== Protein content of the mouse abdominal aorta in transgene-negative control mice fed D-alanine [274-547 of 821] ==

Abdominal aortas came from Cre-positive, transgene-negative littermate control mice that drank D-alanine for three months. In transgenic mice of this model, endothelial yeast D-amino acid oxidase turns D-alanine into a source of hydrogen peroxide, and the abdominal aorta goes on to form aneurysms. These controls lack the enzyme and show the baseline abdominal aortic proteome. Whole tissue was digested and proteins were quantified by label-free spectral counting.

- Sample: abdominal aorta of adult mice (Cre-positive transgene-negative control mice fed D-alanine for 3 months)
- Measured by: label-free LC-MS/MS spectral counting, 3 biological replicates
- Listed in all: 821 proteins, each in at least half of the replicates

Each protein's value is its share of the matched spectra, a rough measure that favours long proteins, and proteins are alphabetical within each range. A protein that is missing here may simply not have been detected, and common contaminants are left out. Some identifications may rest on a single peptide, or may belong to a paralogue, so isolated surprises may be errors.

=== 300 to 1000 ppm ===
{"Gene name": "Acads", "Description": "Short-chain specific acyl-CoA dehydrogenase, mitochondrial"}
{"Gene name": "Ace", "Description": "Angiotensin-converting enzyme"}
{"Gene name": "Actc1", "Description": "Actin, alpha cardiac muscle 1"}
{"Gene name": "Adh1", "Description": "Alcohol dehydrogenase 1"}
{"Gene name": "Ahcy", "Description": "Adenosylhomocysteinase"}
{"Gene name": "Ahsg", "Description": "Alpha-2-HS-glycoprotein"}
{"Gene name": "Ak3", "Description": "GTP:AMP phosphotransferase AK3, mitochondrial"}
{"Gene name": "Akr1a1", "Description": "Aldo-keto reductase family 1 member A1"}
{"Gene name": "Akr1b1", "Description": "Aldo-keto reductase family 1 member B1"}
{"Gene name": "Aldh4a1", "Description": "Delta-1-pyrroline-5-carboxylate dehydrogenase, mitochondrial"}
{"Gene name": "Anxa11", "Description": "Annexin A11"}
{"Gene name": "Apeh", "Description": "Acylamino-acid-releasing enzyme"}
{"Gene name": "Apmap", "Description": "Adipocyte plasma membrane-associated protein"}
{"Gene name": "Apoa4", "Description": "Apolipoprotein A-IV"}
{"Gene name": "Apoc3", "Description": "Apolipoprotein C-III"}
{"Gene name": "Apoe", "Description": "Apolipoprotein E"}
{"Gene name": "Arf1", "Description": "ADP-ribosylation factor 1"}
{"Gene name": "Arhgdib", "Description": "Rho GDP-dissociation inhibitor 2"}
{"Gene name": "Arpc2", "Description": "Actin-related protein 2/3 complex subunit 2"}
{"Gene name": "Arpc3", "Description": "Actin-related protein 2/3 complex subunit 3"}
{"Gene name": "Asph", "Description": "Aspartyl/asparaginyl beta-hydroxylase"}
{"Gene name": "Atic", "Description": "Bifunctional purine biosynthesis protein ATIC"}
{"Gene name": "Atp1a1", "Description": "Sodium/potassium-transporting ATPase subunit alpha-1"}
{"Gene name": "Atp2a2", "Description": "Sarcoplasmic/endoplasmic reticulum calcium ATPase 2"}
{"Gene name": "Atp5f1c", "Description": "ATP synthase F(1) complex subunit gamma, mitochondrial"}
{"Gene name": "Atp5f1d", "Description": "ATP synthase F(1) complex subunit delta, mitochondrial"}
{"Gene name": "Atp5pd", "Description": "ATP synthase peripheral stalk subunit d, mitochondrial"}
{"Gene name": "Atp5pf", "Description": "ATP synthase peripheral stalk subunit F6, mitochondrial"}
{"Gene name": "Atp5po", "Description": "ATP synthase peripheral stalk subunit OSCP, mitochondrial"}
{"Gene name": "Bcat2", "Description": "Branched-chain-amino-acid aminotransferase, mitochondrial"}
{"Gene name": "Bpgm", "Description": "Bisphosphoglycerate mutase"}
{"Gene name": "Cacna2d1", "Description": "Voltage-dependent calcium channel subunit alpha-2/delta-1"}
{"Gene name": "Camk2d", "Description": "calcium/calmodulin-dependent protein kinase"}
{"Gene name": "Canx", "Description": "Calnexin"}
{"Gene name": "Capg", "Description": "Macrophage-capping protein"}
{"Gene name": "Capns1", "Description": "Calpain small subunit 1"}
{"Gene name": "Capzb", "Description": "F-actin-capping protein subunit beta"}
{"Gene name": "Cct3", "Description": "T-complex protein 1 subunit gamma"}
{"Gene name": "Cct6a", "Description": "T-complex protein 1 subunit zeta"}
{"Gene name": "Cct8", "Description": "T-complex protein 1 subunit theta"}
{"Gene name": "Cdc37", "Description": "Hsp90 co-chaperone Cdc37"}
{"Gene name": "Cdc42", "Description": "Cell division control protein 42 homolog"}
{"Gene name": "Ces1f", "Description": "Carboxylesterase 1F"}
{"Gene name": "Cfl1", "Description": "Cofilin-1"}
{"Gene name": "Cfl2", "Description": "Cofilin-2"}
{"Gene name": "Ckap4", "Description": "Cytoskeleton-associated protein 4"}
{"Gene name": "Clic1", "Description": "Chloride intracellular channel protein 1"}
{"Gene name": "Clic4", "Description": "Chloride intracellular channel protein 4"}
{"Gene name": "Cnn2", "Description": "Calponin-2"}
{"Gene name": "Col6a1", "Description": "Collagen alpha-1(VI) chain"}
{"Gene name": "Coq9", "Description": "Ubiquinone biosynthesis protein COQ9, mitochondrial"}
{"Gene name": "Coro1c", "Description": "Coronin-1C"}
{"Gene name": "Cox6a1", "Description": "Cytochrome c oxidase subunit 6A1, mitochondrial"}
{"Gene name": "Cp", "Description": "Ceruloplasmin"}
{"Gene name": "Cpt2", "Description": "Carnitine O-palmitoyltransferase 2, mitochondrial"}
{"Gene name": "Crat", "Description": "Carnitine O-acetyltransferase"}
{"Gene name": "Crip2", "Description": "Cysteine-rich protein 2"}
{"Gene name": "Crk", "Description": "Adapter molecule crk"}
{"Gene name": "Ctnna1", "Description": "Catenin alpha-1"}
{"Gene name": "Cttn", "Description": "Src substrate cortactin"}
{"Gene name": "Dbi", "Description": "Acyl-CoA-binding protein"}
{"Gene name": "Dbnl", "Description": "Drebrin-like protein"}
{"Gene name": "Dbt", "Description": "Lipoamide acyltransferase component of branched-chain alpha-keto acid dehydrogenase complex, mitochondrial"}
{"Gene name": "Ddah2", "Description": "Putative hydrolase DDAH2"}
{"Gene name": "Ddost", "Description": "Dolichyl-diphosphooligosaccharide--protein glycosyltransferase 48 kDa subunit"}
{"Gene name": "Dld", "Description": "Dihydrolipoyl dehydrogenase, mitochondrial"}
{"Gene name": "Dpep1", "Description": "Dipeptidase 1"}
{"Gene name": "Dpt", "Description": "Dermatopontin"}
{"Gene name": "Dtna", "Description": "Dystrobrevin alpha"}
{"Gene name": "Dusp3", "Description": "Dual specificity protein phosphatase 3"}
{"Gene name": "Dync1h1", "Description": "Cytoplasmic dynein 1 heavy chain 1"}
{"Gene name": "Dync1i2", "Description": "Cytoplasmic dynein 1 intermediate chain 2"}
{"Gene name": "Ech1", "Description": "Delta(3,5)-Delta(2,4)-dienoyl-CoA isomerase, mitochondrial"}
{"Gene name": "Eef1d", "Description": "Elongation factor 1-delta"}
{"Gene name": "Eef1g", "Description": "Elongation factor 1-gamma"}
{"Gene name": "Eif3b", "Description": "Eukaryotic translation initiation factor 3 subunit B"}
{"Gene name": "Eif5a", "Description": "Eukaryotic translation initiation factor 5A-1"}
{"Gene name": "Enah", "Description": "Protein enabled homolog"}
{"Gene name": "Ephx1", "Description": "Epoxide hydrolase 1"}
{"Gene name": "Ephx2", "Description": "Bifunctional epoxide hydrolase 2"}
{"Gene name": "Esd", "Description": "S-formylglutathione hydrolase"}
{"Gene name": "Esyt1", "Description": "Extended synaptotagmin-1"}
{"Gene name": "Etfdh", "Description": "Electron transfer flavoprotein-ubiquinone oxidoreductase, mitochondrial"}
{"Gene name": "F13a1", "Description": "Coagulation factor XIII A chain"}
{"Gene name": "Fbln2", "Description": "Fibulin-2"}
{"Gene name": "Fermt2", "Description": "Fermitin family homolog 2"}
{"Gene name": "Fermt3", "Description": "Fermitin family homolog 3"}
{"Gene name": "Fhl1", "Description": "Four and a half LIM domains protein 1"}
{"Gene name": "Fkbp1a", "Description": "Peptidyl-prolyl cis-trans isomerase FKBP1A"}
{"Gene name": "Ganab", "Description": "Neutral alpha-glucosidase AB"}
{"Gene name": "Gatd3", "Description": "Glutamine amidotransferase-like class 1 domain-containing protein 3, mitochondrial"}
{"Gene name": "Gda", "Description": "Guanine deaminase"}
{"Gene name": "Gdi2", "Description": "Rab GDP dissociation inhibitor beta"}
{"Gene name": "Glul", "Description": "Glutamine synthetase"}
{"Gene name": "Gnai1", "Description": "Guanine nucleotide-binding protein G(i) subunit alpha-1"}
{"Gene name": "Gnai2", "Description": "Guanine nucleotide-binding protein G(i) subunit alpha-2"}
{"Gene name": "Gnas", "Description": "Guanine nucleotide-binding protein G(s) subunit alpha isoforms short"}
{"Gene name": "Got2", "Description": "Aspartate aminotransferase, mitochondrial"}
{"Gene name": "Gpd1", "Description": "Glycerol-3-phosphate dehydrogenase [NAD(+)], cytoplasmic"}
{"Gene name": "Gstm2", "Description": "Glutathione S-transferase Mu 2"}
{"Gene name": "H1-0", "Description": "Histone H1.0"}
{"Gene name": "H1-4", "Description": "Histone H1.4"}
{"Gene name": "H1-5", "Description": "Histone H1.5"}
{"Gene name": "H2ac20", "Description": "Histone H2A type 2-C"}
{"Gene name": "Hdgf", "Description": "Hepatoma-derived growth factor"}
{"Gene name": "Hibadh", "Description": "3-hydroxyisobutyrate dehydrogenase, mitochondrial"}
{"Gene name": "Hk1", "Description": "Hexokinase-1"}
{"Gene name": "Hmgb1", "Description": "High mobility group protein B1"}
{"Gene name": "Hnrnpa1", "Description": "Heterogeneous nuclear ribonucleoprotein A1"}
{"Gene name": "Hnrnpa3", "Description": "Heterogeneous nuclear ribonucleoprotein A3"}
{"Gene name": "Hnrnpab", "Description": "Heterogeneous nuclear ribonucleoprotein A/B"}
{"Gene name": "Hnrnpd", "Description": "Heterogeneous nuclear ribonucleoprotein D0"}
{"Gene name": "Hnrnpf", "Description": "Heterogeneous nuclear ribonucleoprotein F"}
{"Gene name": "Hnrnph1", "Description": "Heterogeneous nuclear ribonucleoprotein H"}
{"Gene name": "Hpx", "Description": "Hemopexin"}
{"Gene name": "Hsd17b10", "Description": "3-hydroxyacyl-CoA dehydrogenase type-2"}
{"Gene name": "Hsd17b4", "Description": "Peroxisomal multifunctional enzyme type 2"}
{"Gene name": "Hspa1b", "Description": "Heat shock 70 kDa protein 1B"}
{"Gene name": "Hspa1l", "Description": "Heat shock 70 kDa protein 1-like"}
{"Gene name": "Hspa4", "Description": "Heat shock 70 kDa protein 4"}
{"Gene name": "Hspe1", "Description": "10 kDa heat shock protein, mitochondrial"}
{"Gene name": "Hyou1", "Description": "Hypoxia up-regulated protein 1"}
{"Gene name": "Idh3b", "Description": "Isocitrate dehydrogenase"}
{"Gene name": "Inmt", "Description": "Indolethylamine N-methyltransferase"}
{"Gene name": "Iqgap1", "Description": "Ras GTPase-activating-like protein IQGAP1"}
{"Gene name": "Itga8", "Description": "Integrin alpha-8"}
{"Gene name": "Itgb1", "Description": "Integrin beta-1"}
{"Gene name": "Kctd12", "Description": "BTB/POZ domain-containing protein KCTD12"}
{"Gene name": "Khsrp", "Description": "Far upstream element-binding protein 2"}
{"Gene name": "Lama4", "Description": "Laminin subunit alpha-4"}
{"Gene name": "Lasp1", "Description": "LIM and SH3 domain protein 1"}
{"Gene name": "Ldb3", "Description": "LIM domain-binding protein 3"}
{"Gene name": "Ldha", "Description": "L-lactate dehydrogenase A chain"}
{"Gene name": "Ldhb", "Description": "L-lactate dehydrogenase B chain"}
{"Gene name": "Limch1", "Description": "LIM and calponin homology domains-containing protein 1"}
{"Gene name": "Lmnb2", "Description": "Lamin-B2"}
{"Gene name": "Lmod1", "Description": "Leiomodin-1"}
{"Gene name": "Lox", "Description": "Protein-lysine 6-oxidase"}
{"Gene name": "Macroh2a1", "Description": "Core histone macro-H2A.1"}
{"Gene name": "Map4", "Description": "Microtubule-associated protein 4"}
{"Gene name": "Marcks", "Description": "Myristoylated alanine-rich C-kinase substrate"}
{"Gene name": "Mccc1", "Description": "Methylcrotonoyl-CoA carboxylase subunit alpha, mitochondrial"}
{"Gene name": "Mccc2", "Description": "Methylcrotonoyl-CoA carboxylase beta chain, mitochondrial"}
{"Gene name": "Mfap4", "Description": "Microfibril-associated glycoprotein 4"}
{"Gene name": "Mfge8", "Description": "Lactadherin"}
{"Gene name": "Mgp", "Description": "Matrix Gla protein"}
{"Gene name": "Mtch2", "Description": "Mitochondrial carrier homolog 2"}
{"Gene name": "Mtpn", "Description": "Myotrophin"}
{"Gene name": "Naalad2", "Description": "N-acetylated-alpha-linked acidic dipeptidase 2"}
{"Gene name": "Ndufa4", "Description": "Cytochrome c oxidase subunit NDUFA4"}
{"Gene name": "Ndufa9", "Description": "NADH dehydrogenase [ubiquinone] 1 alpha subcomplex subunit 9, mitochondrial"}
{"Gene name": "Ndufb11", "Description": "NADH dehydrogenase [ubiquinone] 1 beta subcomplex subunit 11, mitochondrial"}
{"Gene name": "Ndufb4", "Description": "NADH dehydrogenase [ubiquinone] 1 beta subcomplex subunit 4"}
{"Gene name": "Ndufs2", "Description": "NADH dehydrogenase [ubiquinone] iron-sulfur protein 2, mitochondrial"}
{"Gene name": "Ndufs3", "Description": "NADH dehydrogenase [ubiquinone] iron-sulfur protein 3, mitochondrial"}
{"Gene name": "Ndufv1", "Description": "NADH dehydrogenase [ubiquinone] flavoprotein 1, mitochondrial"}
{"Gene name": "Ndufv2", "Description": "NADH dehydrogenase [ubiquinone] flavoprotein 2, mitochondrial"}
{"Gene name": "Nefl", "Description": "Neurofilament light polypeptide"}
{"Gene name": "Nefm", "Description": "Neurofilament medium polypeptide"}
{"Gene name": "Niban1", "Description": "Protein Niban 1"}
{"Gene name": "Nid2", "Description": "Nidogen-2"}
{"Gene name": "Npm1", "Description": "Nucleophosmin"}
{"Gene name": "Oat", "Description": "Ornithine aminotransferase, mitochondrial"}
{"Gene name": "Palld", "Description": "Palladin"}
{"Gene name": "Park7", "Description": "protein deglycase"}
{"Gene name": "Parva", "Description": "Alpha-parvin"}
{"Gene name": "Pawr", "Description": "PRKC apoptosis WT1 regulator protein"}
{"Gene name": "Pccb", "Description": "Propionyl-CoA carboxylase beta chain, mitochondrial"}
{"Gene name": "Pcp4l1", "Description": "Purkinje cell protein 4-like protein 1"}
{"Gene name": "Pcyox1", "Description": "Prenylcysteine oxidase 1"}
{"Gene name": "Pdha1", "Description": "Pyruvate dehydrogenase E1 component subunit alpha, somatic form, mitochondrial"}
{"Gene name": "Pdia4", "Description": "Protein disulfide-isomerase A4"}
{"Gene name": "Pgam1", "Description": "Phosphoglycerate mutase 1"}
{"Gene name": "Pgam2", "Description": "Phosphoglycerate mutase 2"}
{"Gene name": "Pgk2", "Description": "Phosphoglycerate kinase 2"}
{"Gene name": "Pgm1", "Description": "Phosphoglucomutase-1"}
{"Gene name": "Phb1", "Description": "Prohibitin 1"}
{"Gene name": "Picalm", "Description": "Phosphatidylinositol-binding clathrin assembly protein"}
{"Gene name": "Plekho2", "Description": "Pleckstrin homology domain-containing family O member 2"}
{"Gene name": "Pls3", "Description": "Plastin-3"}
{"Gene name": "Pnp", "Description": "Purine nucleoside phosphorylase"}
{"Gene name": "Prdx3", "Description": "Thioredoxin-dependent peroxide reductase, mitochondrial"}
{"Gene name": "Prdx4", "Description": "Peroxiredoxin-4"}
{"Gene name": "Prdx5", "Description": "Peroxiredoxin-5, mitochondrial"}
{"Gene name": "Prdx6", "Description": "Peroxiredoxin-6"}
{"Gene name": "Psma1", "Description": "Proteasome subunit alpha type-1"}
{"Gene name": "Psma2", "Description": "Proteasome subunit alpha type-2"}
{"Gene name": "Psme1", "Description": "Proteasome activator complex subunit 1"}
{"Gene name": "Ptms", "Description": "Parathymosin"}
{"Gene name": "Pura", "Description": "Transcriptional activator protein Pur-alpha"}
{"Gene name": "Purb", "Description": "Transcriptional regulator protein Pur-beta"}
{"Gene name": "Rab14", "Description": "Ras-related protein Rab-14"}
{"Gene name": "Rab1a", "Description": "Ras-related protein Rab-1A"}
{"Gene name": "Rab2a", "Description": "Ras-related protein Rab-2A"}
{"Gene name": "Rab33b", "Description": "Ras-related protein Rab-33B"}
{"Gene name": "Rap1a", "Description": "Ras-related protein Rap-1A"}
{"Gene name": "Rbm3", "Description": "RNA-binding protein 3"}
{"Gene name": "Rbp1", "Description": "Retinol-binding protein 1"}
{"Gene name": "Rcn2", "Description": "Reticulocalbin-2"}
{"Gene name": "Rdx", "Description": "Radixin"}
{"Gene name": "Rpl10a", "Description": "Large ribosomal subunit protein uL1"}
{"Gene name": "Rpl12", "Description": "Large ribosomal subunit protein uL11"}
{"Gene name": "Rpl28", "Description": "Large ribosomal subunit protein eL28"}
{"Gene name": "Rpl4", "Description": "Large ribosomal subunit protein uL4"}
{"Gene name": "Rplp0", "Description": "Large ribosomal subunit protein uL10"}
{"Gene name": "Rps13", "Description": "Small ribosomal subunit protein uS15"}
{"Gene name": "Rps16", "Description": "Small ribosomal subunit protein uS9"}
{"Gene name": "Rps19", "Description": "Small ribosomal subunit protein eS19"}
{"Gene name": "Rps20", "Description": "Small ribosomal subunit protein uS10"}
{"Gene name": "Rps3", "Description": "Small ribosomal subunit protein uS3"}
{"Gene name": "Rps7", "Description": "Small ribosomal subunit protein eS7"}
{"Gene name": "Rpsa", "Description": "Small ribosomal subunit protein uS2"}
{"Gene name": "Rsu1", "Description": "Ras suppressor protein 1"}
{"Gene name": "Rtn4", "Description": "Reticulon-4"}
{"Gene name": "S100a10", "Description": "Protein S100-A10"}
{"Gene name": "Scp2", "Description": "Sterol carrier protein 2"}
{"Gene name": "Sec23a", "Description": "Protein transport protein Sec23A"}
{"Gene name": "Septin11", "Description": "Septin-11"}
{"Gene name": "Septin7", "Description": "Septin-7"}
{"Gene name": "Septin9", "Description": "Septin-9"}
{"Gene name": "Serbp1", "Description": "SERPINE1 mRNA-binding protein 1"}
{"Gene name": "Serpina1e", "Description": "Alpha-1-antitrypsin 1-5"}
{"Gene name": "Serpinb6", "Description": "Serpin B6"}
{"Gene name": "Sgcd", "Description": "Delta-sarcoglycan"}
{"Gene name": "Sh3bgrl", "Description": "Adapter Sh3bgrl"}
{"Gene name": "Sh3bgrl3", "Description": "SH3 domain-binding glutamic acid-rich-like protein 3"}
{"Gene name": "Slc25a3", "Description": "Solute carrier family 25 member 3"}
{"Gene name": "Slc25a4", "Description": "ADP/ATP translocase 1"}
{"Gene name": "Slmap", "Description": "Sarcolemmal membrane-associated protein"}
{"Gene name": "Snca", "Description": "Alpha-synuclein"}
{"Gene name": "Snd1", "Description": "Staphylococcal nuclease domain-containing protein 1"}
{"Gene name": "Snrpf", "Description": "Small nuclear ribonucleoprotein F"}
{"Gene name": "Sod2", "Description": "Superoxide dismutase [Mn], mitochondrial"}
{"Gene name": "Sorbs1", "Description": "Sorbin and SH3 domain-containing protein 1"}
{"Gene name": "Spr", "Description": "Sepiapterin reductase"}
{"Gene name": "Sqor", "Description": "Sulfide:quinone oxidoreductase, mitochondrial"}
{"Gene name": "Suclg1", "Description": "Succinate--CoA ligase [ADP/GDP-forming] subunit alpha, mitochondrial"}
{"Gene name": "Synpo", "Description": "Synaptopodin"}
{"Gene name": "Synpo2", "Description": "Synaptopodin-2"}
{"Gene name": "Taldo1", "Description": "Transaldolase"}
{"Gene name": "Tardbp", "Description": "TAR DNA-binding protein 43"}
{"Gene name": "Tcp1", "Description": "T-complex protein 1 subunit alpha"}
{"Gene name": "Tgfb1i1", "Description": "Transforming growth factor beta-1-induced transcript 1 protein"}
{"Gene name": "Thbs1", "Description": "Thrombospondin-1"}
{"Gene name": "Tmem43", "Description": "Transmembrane protein 43"}
{"Gene name": "Tmod3", "Description": "Tropomodulin-3"}
{"Gene name": "Tmpo", "Description": "Lamina-associated polypeptide 2, isoforms beta/delta/epsilon/gamma"}
{"Gene name": "Tns2", "Description": "Tensin-2"}
{"Gene name": "Tpm3-rs7", "Description": "Tropomyosin 3, related sequence 7"}
{"Gene name": "Tpt1", "Description": "Translationally-controlled tumor protein"}
{"Gene name": "Tst", "Description": "Thiosulfate sulfurtransferase"}
{"Gene name": "Tubb2a", "Description": "Tubulin beta-2A chain"}
{"Gene name": "Tufm", "Description": "Elongation factor Tu, mitochondrial"}
{"Gene name": "Txn", "Description": "Thioredoxin"}
{"Gene name": "Uchl1", "Description": "Ubiquitin carboxyl-terminal hydrolase isozyme L1"}
{"Gene name": "Uggt1", "Description": "UDP-glucose:glycoprotein glucosyltransferase 1"}
{"Gene name": "Uqcrb", "Description": "Cytochrome b-c1 complex subunit 7"}
{"Gene name": "Uqcrfs1", "Description": "Cytochrome b-c1 complex subunit Rieske, mitochondrial"}
{"Gene name": "Usp5", "Description": "Ubiquitin carboxyl-terminal hydrolase 5"}
{"Gene name": "Utrn", "Description": "Utrophin"}
{"Gene name": "Vamp3", "Description": "Vesicle-associated membrane protein 3"}
{"Gene name": "Vars1", "Description": "Valine--tRNA ligase"}
{"Gene name": "Vat1", "Description": "Synaptic vesicle membrane protein VAT-1 homolog"}
{"Gene name": "Wars1", "Description": "Tryptophan--tRNA ligase, cytoplasmic"}
{"Gene name": "Ywhae", "Description": "14-3-3 protein epsilon"}
{"Gene name": "Ywhag", "Description": "14-3-3 protein gamma"}
{"Gene name": "Ywhaq", "Description": "14-3-3 protein theta"}

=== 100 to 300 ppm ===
{"Gene": "Actr2", "Name": "Actin-related protein 2"}
{"Gene": "Aifm1", "Name": "Apoptosis-inducing factor 1, mitochondrial"}
{"Gene": "Capn2", "Name": "Calpain-2 catalytic subunit"}
{"Gene": "Ctsd", "Name": "Cathepsin D"}
{"Gene": "Lta4h", "Name": "Leukotriene A-4 hydrolase"}
{"Gene": "Ncl", "Name": "Nucleolin"}
{"Gene": "Pcmt1", "Name": "Protein-L-isoaspartate(D-aspartate) O-methyltransferase"}